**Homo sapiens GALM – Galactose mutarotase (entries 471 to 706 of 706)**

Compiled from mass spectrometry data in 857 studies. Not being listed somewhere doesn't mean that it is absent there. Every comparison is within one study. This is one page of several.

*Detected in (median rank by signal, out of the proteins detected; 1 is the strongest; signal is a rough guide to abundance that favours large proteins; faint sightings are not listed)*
* giant cell tumor of bone cells	no. 4200 of 7000 (1 study)
* D283 Med cells	no. 4900 of 9600 (1 study)
* liver endothelial cells	no. 4600 of 8400 (1 study)
* iPSC-derived neuronal cells	no. 4400 of 7600 (1 study)
* PLB-985 cells	no. 3900 of 5900 (1 study)
* cultured cancer cells	no. 4700 of 8300 (1 study)
* 1BR3-hTERT cells	no. 4400 of 7400 (1 study)
* pancreatic cancer cells	no. 4100 of 6300 (1 study)
* SIG-M5 cells	no. 4000 of 5800 (1 study)
* luminal progenitor cells	no. 4000 of 5800 (1 study)
* RS4;11 cells	no. 4000 of 5800 (1 study)
* blood outgrowth endothelial cells	no. 4800 of 8300 (1 study)
* BJ-5ta cells	no. 4200 of 6400 (1 study)
* THP-1 macrophages (Homo sapiens with Vaccinia virus)	no. 4500 of 7200 (1 study)
* HFFF-TERT fibroblasts (Homo sapiens with Vaccinia virus)	no. 4400 of 6900 (2 studies, 3800 to 5000)
* HaCaT cells (Homo sapiens with Human alphaherpesvirus 1)	no. 4000 of 5800 (1 study)
* aortic endothelial cells	no. 4900 of 8600 (1 study)
* kidney tubular epithelial cells	no. 5100 of 9200 (1 study)
* JJN-3 cells	no. 5000 of 8400 (1 study)
* MDA-MB-468 cells	no. 5100 of 8800 (2 studies, 3600 to 6600)
* ovarian clear cell carcinoma cells	no. 4300 of 6100 (1 study)
* SW620 cells	no. 4500 of 6800 (3 studies, 3800 to 4600)
* skin tumor	no. 4500 of 6500 (1 study)
* SK-N-BE(2) cells	no. 4800 of 7600 (1 study)
* iPSC-derived endothelial cells	no. 4600 of 6700 (1 study)
* A-498 cells	no. 4900 of 7400 (1 study)
* BE(2)-C cells	no. 5000 of 7400 (1 study)
* brain endothelial cells	no. 5300 of 8500 (1 study)
* leukemic stem/progenitor cells	no. 5200 of 7800 (1 study)
* Mast97 cells	no. 5600 of 8700 (1 study)
* cholangiocytes	no. 5200 of 7500 (1 study)
* SK-MEL-147 cells	no. 5400 of 8000 (1 study)
* SEM cells	no. 5500 of 8100 (1 study)
* hippocampal graft (Homo sapiens with Mus musculus)	no. 5300 of 7600 (1 study)
* MAST109 cells	no. 5800 of 8700 (1 study)
* iPSC-derived dopaminergic neurons	no. 5800 of 8800 (1 study)
* MIA PaCa-2 cells	no. 5800 of 8600 (1 study)
* KCNR cells	no. 5900 of 8700 (1 study)
* KYSE-270 cells	no. 5800 of 8300 (1 study)
* A375 cells	no. 6100 of 9000 (1 study)

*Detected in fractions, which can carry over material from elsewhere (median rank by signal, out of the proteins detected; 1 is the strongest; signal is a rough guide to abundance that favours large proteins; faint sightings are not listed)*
* kidney tubulointerstitium, extracellular matrix-enriched fraction	no. 170 of 1500 (1 study)
* Caco-2 cells, culture medium	no. 260 of 2100 (2 studies, 240 to 290)
* HepG2 cells, culture medium	no. 210 of 1100 (1 study)
* amniotic fluid, extracellular vesicles	no. 580 of 4100 (2 studies, 550 to 610)
* MHCCLM3 cells, extracellular vesicles	no. 380 of 1500 (1 study)
* urine, extracellular vesicles	no. 540 of 2800 (2 studies, 380 to 710)
* SW480 cells, culture medium	no. 790 of 5100 (1 study)
* glioblastoma cells, culture medium	no. 550 of 2300 (1 study)
* LS1034 cells, culture medium	no. 880 of 5700 (1 study)
* retina, lysis buffer extract	no. 890 of 4400 (1 study)
* liver, RIPA-soluble fraction	no. 640 of 2200 (1 study)
* colorectal cancer organoids, culture medium	no. 970 of 3700 (1 study)
* engineered vascular tissue, soluble extract	no. 1500 of 8100 (1 study)
* iPSC-derived astrocytes, culture medium	no. 940 of 3100 (1 study)
* engineered vascular tissue, ECM-enriched extract (guanidine)	no. 1700 of 7800 (1 study)
* HEK293F cells, cytoplasm	no. 1400 of 5700 (1 study)
* A549 cells, late endosomes (Homo sapiens with Influenza A virus)	no. 1700 of 7200 (1 study)
* IMR-90 cells, soluble fraction	no. 2000 of 7100 (1 study)

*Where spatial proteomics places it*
* cytosol	NCI-H2009 cells, HEK293 cells, SGBS adipocytes, SGBS preadipocytes, iNeurons, iPSC-CMs, A549 cells

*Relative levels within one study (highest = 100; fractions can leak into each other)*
* haematopoietic and lymphoid cancer cell lines 100, large intestine cancer cell lines 74, liver cancer cell lines 64, biliary tract cancer cell lines 61, down to esophagus cancer cell lines 12
* SK-BR-3 cells 100, LCC2 cells 34, HCC1569 cells 31, MCF7 cells 29, down to HCC70 cells 19
* HCC1419 cells 100, CAL-51 cells 61, MDA-MB-157 cells 57, T47D cells 50, down to HCC38 cells 17
* MDA-MB-231 cells 100, MDA-MB-468 cells 47, HCC1599 cells 38, SUM185PE cells 31, down to HCC1937 cells 20
* hepatocytes 100, Kupffer cells 5, hepatic stellate cells 3
* HT-29 cells 100, induced pluripotent stem cells 54, RKO cells 35
* MOLM-13 cells 100, MM1 cells 87, NB4 cells 71, EOL-1 cells 64, down to OCI-AML2 cells 13
* SH-4 cells 100, RPMI-7951 cells 85, G-361 cells 2, SK-MEL-3 cells 1
* MOLT-16 cells 100, PEER cells 90, BE-13 cells 80, COG-LL-355h cells 74, down to Jurkat cells 8
* vertebra 100, skull 93, pelvis 37
* HepG2 cells 100, HuH-6 cells 51, PLC/PRF/5 cells 47, HuH-1 cells 38, down to HLE cells 11
* K562 cells 100, SK-MEL-2 cells 29, BLM cells 21, NCI-H1975 cells 19, down to MCF7 cells 4
* U266 cells extracellular vesicles 100, MM.1S cells extracellular vesicles 19, H929 cells extracellular vesicles 3
* AsPC-1 cells 100, SW1990 cells 18, HPAC cells 16, PANC-1 cells 12, down to MIA PaCa-2 cells 4
* HepG2 cells 100, Huh-6 cells 51, PLC/PRF/5 cells 47, HuH-1 cells 38, down to HLE cells 11
* CaOV3 cells 100, KURAMOCHI cells 88, IGROV1 cells 83, A2780 cells 31, down to OVSAHO cells 27
* fractions of neural stem cells: cytosol 100, whole 79, nucleus 22
* NOMO-1 cells 100, K562 cells 20, MOLM-16 cells 6

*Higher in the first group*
* 22Rv1 prostate cancer cells vs benign RWPE-1 cells, both in MEM [human 22Rv1 prostate cancer cells vs human RWPE-1 benign prostate epithelial cells]: quantified only in 22Rv1 (n=3)
* PR8 virus with NS1 F103/M106 infection vs mock [human A549 cells]: 1.5× (n=6)
* Alzheimer's disease vs age-matched controls [angular gyrus of human brain, sarkosyl-insoluble fraction]: 1.7× (n=44)
* TL12-186 (3 µM, 20 h) vs DMSO [washed human blood platelets incubated in platelet-rich plasma]: 1.5× (n=3)
* SARS-CoV-2 infection (24 h) vs mock [human Calu-3 cells]: 1.4× (n=3)
* TWS119 (7 µmol/L) vs DMSO [chronically stimulated human primary CD8+ T cells expanded in culture]: 1.5× (n=3)
* differentiated cells vs stem cells [differentiated epithelial cells of human colon organoids grown in vitro vs stem cells of human colon organoids grown in vitro]: 2.5× (n=3)
* 30 days of differentiation vs undifferentiated stem cells [human neocortex-derived neuroepithelial stem cell cultures]: 3.6× (n=3)
* 60 days of differentiation vs undifferentiated stem cells [human neocortex-derived neuroepithelial stem cell cultures]: 3.8× (n=3)
* 90 days of differentiation vs undifferentiated stem cells [human neocortex-derived neuroepithelial stem cell cultures]: 3.8× (n=3)
* 120 days of differentiation vs undifferentiated stem cells [human neocortex-derived neuroepithelial stem cell cultures]: 3.8× (n=2)
* Barrett's esophagus vs normal esophagus [esophageal biopsies from humans]: 5.2× (n=5)
* 5 µM FRB44 vs untreated [patient-derived GNS166 glioma stem cells cultured as adherent neural stem cell cultures]: 2× (n=4)
* 5 µM FRB56 vs untreated [patient-derived GNS166 glioma stem cells cultured as adherent neural stem cell cultures]: 2.3× (n=4)
* COX6B1 knockout vs wild type [human HEK293 cells]: 1.7× (n=3)
* 14 days on 2D polystyrene vs day 0 [CD34-positive hematopoietic stem cells from mobilized peripheral blood of healthy donors, expanded in vitro]: 2× (n=4)
* 14 days on 3D PDMS scaffolds vs day 0 [CD34-positive hematopoietic stem cells from mobilized peripheral blood of healthy donors, expanded in vitro]: 1.7× (n=4)
* PNPLA3-I148M vs wild-type PNPLA3 [human Hep3B hepatoma cells with endogenous PNPLA3 (HiBiT-tagged)]: 1.3× (n=8)
* day 12 of hepatogenic differentiation vs day 0 undifferentiated [human induced pluripotent stem cells undergoing hepatogenic differentiation]: 6.5× (n=4)
* day 12 of HC3X differentiation vs day 0 undifferentiated [human induced pluripotent stem cells undergoing hepatogenic differentiation]: 17× (n=4)
* day 20 of HC3X differentiation vs day 0 undifferentiated [human induced pluripotent stem cells undergoing hepatogenic differentiation]: 16× (n=4)
* venetoclax-azacitidine resistant subline vs parental [human HL-60 acute myeloid leukemia cells]: 3.4× (n=4)
* ATRA (10 µM, 72 h) vs no ATRA, wild type [human HL-60 cells]: quantified only in WT 72 h ATRA (n=2)
* sodium butyrate (0.5 mM, 5 days) vs undifferentiated [human HL-60 clone 15 cells]: 2.4× (n=4)
* sodium butyrate plus IL-5 (5 days) vs undifferentiated [human HL-60 clone 15 cells]: 2.1× (n=4)
* PHD2 and GSTP1 double knockout vs control [human HT29 colorectal cancer cells]: 1.7× (n=3)
* DMAG-17 (3 days) vs untreated [proliferative early-passage human IMR90 lung fibroblasts]: 1.5× (n=3)
* induced hepatocytes vs iPSCs, both control [induced hepatocytes differentiated from human iPSCs in culture vs human induced pluripotent stem cells]: 2.7× (n=5)
* day 8 vs day 0 of neuronal differentiation [H9 human embryonic stem cells differentiating into induced neurons by NGN2 induction]: 1.5× (n=2)
* day 10 vs day 0 of neuronal differentiation [H9 human embryonic stem cells differentiating into induced neurons by NGN2 induction]: 1.5× (n=2)
* day 12 vs day 0 of neuronal differentiation [H9 human embryonic stem cells differentiating into induced neurons by NGN2 induction]: 1.5× (n=2)
* day 60 vs day 5 of maturation, wild type [human iPSC-derived cardiomyocytes]: 4.3× (n=3)
* day 11 of differentiation vs day 0 iPSCs [human Ff-I01 iPSCs differentiated into hepatocyte-like cells in 2D culture]: 1.3× (n=3)
* day 13 of differentiation vs day 0 iPSCs [human Ff-I01 iPSCs differentiated into hepatocyte-like cells in 2D culture]: 2.4× (n=3)
* day 17 of differentiation vs day 0 iPSCs [human Ff-I01 iPSCs differentiated into hepatocyte-like cells in 2D culture]: 2.7× (n=2)
* day 21 of differentiation vs day 0 iPSCs [human Ff-I01 iPSCs differentiated into hepatocyte-like cells in 2D culture]: 7.7× (n=3)
* basal-out suspension culture vs Matrigel culture, both in differentiation medium for 6 days [human jejunal enteroids derived from adult stem cells]: 3.1× (n=4)
* apical-out suspension culture vs Matrigel culture, both in differentiation medium for 6 days [human jejunal enteroids derived from adult stem cells]: 5.3× (n=4)
* pitavastatin (24 h) vs DMSO, in BRAF-inhibitor resistant cells [human K029A melanoma cells]: 2.6× (n=3)
* PMA vs untreated, in SNORD98-inactivated cells [human K562 cells with SNORD98 gene inactivated]: 1.5× (n=4)
* PMA vs untreated, in SNORD91A-inactivated cells [human K562 cells with SNORD91A gene inactivated]: 1.7× (n=4)
* LIN28A overexpression vs empty vector [human K562 cells stably transduced with a lentiviral vector]: 1.6× (n=3)
* differentiation day 1 (24 h) vs proliferating myoblasts (day -1) [immortalized human KM155C25 skeletal muscle satellite cells]: 1.3× (n=3)
* differentiation day 4 (96 h) vs proliferating myoblasts (day -1) [immortalized human KM155C25 skeletal muscle satellite cells]: 1.4× (n=3)
* hepatocellular carcinoma vs intrahepatic cholangiocarcinoma on normal liver [fresh-frozen tumour tissue from patients with liver or bile duct cancers]: 3.2× (n=6)
* M1 macrophages vs monocytes [monocyte-derived myeloid cells from healthy human blood donors vs monocytes from healthy human blood donors]: 5.4× (n=3)
* M2 macrophages vs monocytes [monocyte-derived myeloid cells from healthy human blood donors vs monocytes from healthy human blood donors]: 6.4× (n=3)
* STARD7 shRNA knockdown vs control shRNA [human MCF7 breast cancer cells]: 1.8× (n=3)
* long-term estrogen-deprived (LTED) vs parental, both serum-starved and unstimulated [human MCF7 breast cancer cells]: 2.2× (n=3)
* tamoxifen-resistant (TAMR) vs parental, both serum-starved and unstimulated [human MCF7 breast cancer cells]: 1.7× (n=3)
* long-term estrogen-deprived (LTED) cells in their own estrogen-free medium vs parental cells in normal medium [human MCF7 breast cancer cells]: 2.8× (n=3)
* tamoxifen-resistant (TAMR) cells with 4-hydroxytamoxifen vs parental cells in normal medium [human MCF7 breast cancer cells]: 2.1× (n=3)
* long-term estrogen deprivation vs parental regular medium [human MCF7 breast cancer cells]: 2.5× (n=3)
* cisplatin-resistant vs cisplatin-sensitive [human MDA-MB-231 triple-negative breast cancer cells]: 1.8× (n=3)
* palbociclib (7 days) vs DMSO, in serum-containing medium [human MDA-MB-231 breast cancer cells]: 2× (n=2)
* palbociclib (7 days) vs DMSO, serum-free medium for the last 24 h [human MDA-MB-231 breast cancer cells]: 1.8× (n=3)
* radioresistant vs parental (radiosensitive) [human MDA-MB-231 triple-negative breast cancer cells]: 2.5× (n=3)
* formalin-fixed paraffin-embedded vs fresh frozen preservation [WHO grade I meningioma tumour tissue from patients]: 2.1× (n=8)
* CAF-induced MDSC vs immature dendritic cells [monocyte-derived myeloid cells from healthy human blood donors]: 2.1× (n=3)
* radioresistant OE33R vs parental radiosensitive OE33P [human OE33 oesophageal adenocarcinoma cells]: 1.8× (n=4)
* RMC-7977 (24 h) vs DMSO [human PANC-1 pancreatic cancer cells]: 2× (n=3)
* RMC-7977 (168 h) vs DMSO [human PANC-1 pancreatic cancer cells]: 4.2× (n=3)
* PC3 prostate cancer cells vs benign RWPE-1 cells, both in MEM [human PC3 prostate cancer cells vs human RWPE-1 benign prostate epithelial cells]: quantified only in PC3 (n=3)
* STAU1 knockdown vs control [human RD embryonal rhabdomyosarcoma cells]: 1.9× (n=3)
* day 3 vs day 0 of neuronal induction, 2D culture [human ReNcell neural stem cells differentiated into neurons]: 1.4× (n=2)
* day 8 vs day 0 of neuronal induction, 2D culture [human ReNcell neural stem cells differentiated into neurons]: 1.9× (n=2)
* day 18 vs day 0 of neuronal induction, 2D culture [human ReNcell neural stem cells differentiated into neurons]: 2.1× (n=2)
* palbociclib alone (enlarged) vs palbociclib plus Torin1 for 6 days [human RPE1 cells arrested in G1 with palbociclib]: 1.3× (n=3)
* retinoic acid (7 days) vs vehicle [human SH-SY5Y neuroblastoma cells]: 1.6× (n=3)
* differentiation for 10 days vs undifferentiated, wild type [human SH-SY5Y neuroblastoma cells]: 1.8× (n=3)
* hypoxia vs normoxia, both at pH 6.4 [human SW1222 colorectal cancer cells]: 1.5× (n=3)
* Sjögren's syndrome dry eye vs healthy subjects [tear fluid collected on Schirmer strips from human adults]: 2.9× (n=6)
* early-onset Alzheimer's disease vs age-matched cognitively unimpaired younger controls [post-mortem middle temporal lobe grey matter from human donors]: 2.3× (n=11)
* 40 nM bis-HTE-dd-cGAMP for 18 h vs untreated [human THP-1 monocytic cells]: 1.9× (n=4)
* M1 polarisation (IFN-γ and LPS) vs unpolarised M0 [serum-free conditioned medium from PMA-differentiated human THP-1 macrophages]: quantified only in M1 (n=3)
* PMA-differentiated M0 macrophages vs undifferentiated THP-1 monocytes [PMA-differentiated human THP-1 macrophages vs human THP-1 cells]: 6.9× (n=3)
* prostratin vs untreated [human U1 promonocytic cells latently infected with HIV-1]: 2× (n=3)
* U266 EVs vs MM.1s EVs [extracellular vesicles from human U266 multiple myeloma cells vs extracellular vesicles from human MM.1s multiple myeloma cells]: 5.1× (n=3)

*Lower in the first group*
* term vs second trimester gestation [extracellular vesicles isolated from human amniotic fluid]: 5.9× (n=6)
* ulcerative colitis affected area vs control [ascending colon biopsies from pediatric patients]: 1.9× (n=30)
* EBV infection (2 days) vs uninfected [primary B cells isolated from human peripheral blood and cultured]: 2.2× (n=3)
* EBV infection (4 days) vs uninfected [primary B cells isolated from human peripheral blood and cultured]: 4.4× (n=3)
* EBV infection (7 days) vs uninfected [primary B cells isolated from human peripheral blood and cultured]: 4.3× (n=3)
* EBV infection (14 days) vs uninfected [primary B cells isolated from human peripheral blood and cultured]: 4.4× (n=3)
* EBV infection (28 days) vs uninfected [primary B cells isolated from human peripheral blood and cultured]: 3.8× (n=3)
* alpha variant SARS-CoV-2 (7 days) vs not infected [human Calu-3 lung adenocarcinoma cells]: 1.4× (n=3)
* 96 h after BCR stimulation vs before stimulation [primary chronic lymphocytic leukemia B cells from peripheral blood of patients, cultured ex vivo]: 2.4× (n=6)
* primary colorectal cancer tumour vs normal colon tissue [formalin-fixed paraffin-embedded tissue from colorectal cancer patients]: 1.8× (n=16)
* colorectal cancer tumor vs adjacent normal tissue [colon tissue from colorectal cancer patients]: 1.5× (n=45)
* cortical organoids (IDMA medium) vs undifferentiated iPSCs [10-week cortical organoids differentiated from human induced pluripotent stem cells vs human induced pluripotent stem cells (UCLiOO017-A-1 line)]: 2× (n=3)
* cortical organoids (BrainPhys medium) vs undifferentiated iPSCs [10-week cortical organoids differentiated from human induced pluripotent stem cells vs human induced pluripotent stem cells (UCLiOO017-A-1 line)]: 3.1× (n=3)
* STIL vs FOXJ1-negative epithelium [laser-microdissected epithelial cells from human fallopian tube lesions and high-grade serous carcinoma]: 1.6× (n=8)
* chronic heat stress 39 °C for 4 days vs 37 °C, wild type [human HEK293T cells]: 1.6× (n=3)
* HNF4A DNA-binding domain deletion vs wild type, at day 9 [hepatic progenitor cells (day 9 of differentiation) derived from human embryonic stem cells]: 2.8× (n=4)
* HNF4A DNA-binding domain deletion vs wild type, at day 16 [immature hepatocytes (day 16 of differentiation) derived from human embryonic stem cells]: 2.5× (n=4)
* serum-free substitute vs fetal bovine serum at seeding, 1 week culture [3D spheroids of primary human hepatocytes]: 1.6× (n=4)
* MG132 (from 2 h after infection) vs no MG132, in vaccinia virus infection at 12 h [human HFFF-TERT fibroblasts]: 1.4× (n=3)
* Ngn2-induced neurons (18 days) vs hiPSCs [human hiPSC-derived Ngn2-induced neurons vs human hiPSCs]: 3.7× (n=2)
* day 7 of neuronal induction vs undifferentiated iPSCs [human iPSC-derived cells carrying doxycycline-inducible NGN2, cultured feeder-free]: 1.8× (n=3)
* day 14 of neuronal induction vs undifferentiated iPSCs [human iPSC-derived cells carrying doxycycline-inducible NGN2, cultured feeder-free]: 2.4× (n=3)
* iPSC 201B7 vs parental dermal fibroblasts [human induced pluripotent stem cells 201B7 vs human dermal fibroblasts HDF1388 in culture]: 1.8× (n=3)
* passage 0 vs day 17 of differentiation [human induced pluripotent stem cells differentiated into keratinocytes in culture]: 1.7× (n=5)
* day 7 of neuronal differentiation vs undifferentiated iPSCs [human KOLF2.1J iPSCs differentiated into neurons in culture]: 1.9× (n=5)
* day 10 of neuronal differentiation vs undifferentiated iPSCs [human KOLF2.1J iPSCs differentiated into neurons in culture]: 2.2× (n=5)
* day 14 of neuronal differentiation vs undifferentiated iPSCs [human KOLF2.1J iPSCs differentiated into neurons in culture]: 3.3× (n=5)
* day 21 of neuronal differentiation vs undifferentiated iPSCs [human KOLF2.1J iPSCs differentiated into neurons in culture]: 4.7× (n=5)
* day 28 of neuronal differentiation vs undifferentiated iPSCs [human KOLF2.1J iPSCs differentiated into neurons in culture]: 7.5× (n=5)
* day 7 of differentiation vs day 0 iPSCs [human Ff-I01 iPSCs differentiated into hepatocyte-like cells in 2D culture]: 1.8× (n=3)
* erdafitinib-resistant vs parental [human JMSU1 bladder cancer cells]: 1.7× (n=3)
* chronic BRAF-inhibitor resistant vs parental, both DMSO-treated [human K029A melanoma cells]: 210× (n=3)
* CDS2 knockout vs control sgRNA [human K562 leukemia cells]: 1.6× (n=4)
* imatinib-resistant ImR vs parental K562, both drug-free [human K562 chronic myeloid leukemia cells and their imatinib-resistant derivative ImR]: 2.2× (n=4)
* PUM2 siRNA vs non-targeting siRNA [human KGN granulosa tumor cells]: 1.5× (n=3)
* chromophobe renal cell carcinoma tumour vs adjacent healthy kidney tissue [adjacent non-tumour kidney tissue from patients with chromophobe renal cell carcinoma]: 11× (n=10)
* polyomavirus BK nephropathy vs stable graft function control [formalin-fixed paraffin-embedded kidney transplant biopsies from patients]: 3.7× (n=5, technical repeats)
* hepatocellular carcinoma tumor vs adjacent non-tumor tissue [liver tissue from patients with hepatocellular carcinoma]: 1.9× (n=124)
* hepatocellular carcinoma tumor vs adjacent non-tumorous liver [immune cell-depleted cell pellets (tumor, hepatocyte and stromal cells) from liver tissue of patients with hepatocellular carcinoma]: 2.2× (n=29)
* severe alcohol-related hepatitis vs healthy liver [RIPA-soluble protein fraction of human liver tissue]: 1.9× (n=11)
* severe alcohol-related hepatitis vs alcohol-related cirrhosis [RIPA-soluble protein fraction of human liver tissue]: 1.5× (n=12)
* squamous cell carcinoma vs adenocarcinoma [early-stage non-small cell lung cancer tumours]: 1.6× (n=32)
* large cell neuroendocrine carcinoma vs adenocarcinoma [early-stage non-small cell lung cancer tumours]: 1.6× (n=10)
* day 59 duct-like organoids vs day 13 pancreatic progenitors [pancreatic cells differentiated in vitro from human embryonic stem cell line HUES8]: 1.9× (n=3)
* 48 h after enzymatic dissociation vs undissociated monolayer [human induced pluripotent stem cell-derived retinal pigment epithelium monolayers]: 1.4× (n=3)
* differentiated vs undifferentiated, wild type [human SH-SY5Y neuroblastoma cells]: 1.9× (n=3)
* periprosthetic joint infection vs non-infectious arthroplasty failure [sonicate fluid from arthroplasty components removed at revision surgery from people]: 2.4× (n=24)
* SW620 vs SW480 cells [human SW620 colorectal adenocarcinoma cells vs human SW480 colorectal adenocarcinoma cells]: 1.5× (n=3)
* H-RAS G12V transformation vs hTERT/SV40 immortalized cells [human TIG-3 diploid fibroblast lines]: 1.9× (n=4)
* TBXT-inhibiting DARPin D4 vs control DARPin E3_5, both with non-targeting sgRNA [human UM-Chor1 chordoma cells expressing Cas9]: 2.2× (n=3)
* TBXT-inhibiting DARPin D4 vs control DARPin E3_5, both with IGFBP3 knockout [human UM-Chor1 chordoma cells expressing Cas9]: 2.1× (n=3)

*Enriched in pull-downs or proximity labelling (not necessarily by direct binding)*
* TLR7 probe vs IgG control [streptavidin pull-downs of cell-surface proximity-labelled human MEL562 melanoma cells]: 11× (n=3)
* 3D spheres enriched for cancer stem cells vs adherent 2D culture [primary high-grade serous ovarian cancer cells derived from patient ascites and cultured ex vivo]: 3.9× (n=10)

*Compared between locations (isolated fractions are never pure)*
* late vs early endosomes, infected without amphotericin B [Homo sapiens A549 cells]: 2.4× higher (n=3)
* immune-enriched vs tumor-enriched cellular neighborhood [archival FFPE triple-negative breast cancer tissue, laser-microdissected cellular neighborhoods]: 8.5× higher (n=4)
* MAIT cells vs non-MAIT CD3+ T cells [FACS-sorted T cell populations from peripheral blood of healthy adult volunteers]: 2× higher (n=3)
* MAIT cells vs non-MAIT CD8+ T cells [FACS-sorted T cell populations from peripheral blood of healthy adult volunteers]: 3.2× higher (n=3)
* nucleus vs cytosol, resting cells [Homo sapiens CD4+ T cells]: 3.7× lower (n=3)
* membrane/organelle fraction vs cytosol, resting cells [Homo sapiens CD4+ T cells]: 3.4× lower (n=3)
* supermeres vs extracellular vesicle pellet, 2D culture [conditioned medium of human DiFi colorectal cancer cells]: quantified only in Supermere 2D (n=3)
* supermeres vs extracellular vesicle pellet, 3D culture [conditioned medium of human DiFi colorectal cancer cells]: quantified only in Supermere 3D (n=3)
* FOXJ1-positive vs FOXJ1-negative epithelium [laser-microdissected epithelial cells from human fallopian tube lesions and high-grade serous carcinoma]: 2.9× higher (n=25)
* nuclear fraction vs cytoplasmic fraction [Homo sapiens HEK293F cells]: quantified only in cytoplasm input (n=4)
* hepatic stellate cells vs hepatocytes [Homo sapiens]: 31× lower (n=3)
* HepG2 cells vs PH5CH hepatocytes [Homo sapiens]: 6.6× higher (n=3)
* HT-29 cells vs iPSCs [Homo sapiens]: 1.9× higher (n=3)
* KURAMOCHI vs OVSAHO cells [Homo sapiens]: 3.2× higher (n=6)
* KURAMOCHI vs NIHOVCAR3 cells [Homo sapiens]: 3.1× higher (n=6)
* monocytes vs CD8+ T cells [Homo sapiens]: 3.3× lower (n=4)
* nucleus vs whole cell input [human neural stem cells]: 3.4× lower (n=4)
* nucleus vs cytosol [human neural stem cells]: 4.5× lower (n=4)
* hSYN1::dTomato+ neurons vs SOX2::EGFP+ progenitors at day 40 [Homo sapiens]: 1.4× lower (n=3)
* hSYN1::dTomato+ neurons vs SOX2::EGFP+ progenitors at day 60 [Homo sapiens]: 1.8× lower (n=3)
* hSYN1::dTomato+ neurons vs SOX2::EGFP+ progenitors at day 90 [Homo sapiens]: 1.9× lower (n=3)
* hSYN1::dTomato+ neurons vs SOX2::EGFP+ progenitors at day 120 [Homo sapiens]: 1.3× lower (n=3)
* ductal organoids vs exocrine tissue [Homo sapiens]: 2.9× lower (n=2)
* islets vs exocrine tissue, non-pregnant [Homo sapiens]: 2.5× lower (n=6)
* regulatory T cells vs conventional CD4+ T cells [Homo sapiens]: 2.1× higher (n=3)
* skull vs pelvis [Homo sapiens]: 2.4× higher (n=15)
* fibroblast-like synoviocytes vs mesenchymal stromal cells [Homo sapiens]: 1.9× higher (n=5)
* extracellular vesicles vs whole cell lysate [Homo sapiens trophectoderm stem cells]: 1.7× higher (n=6)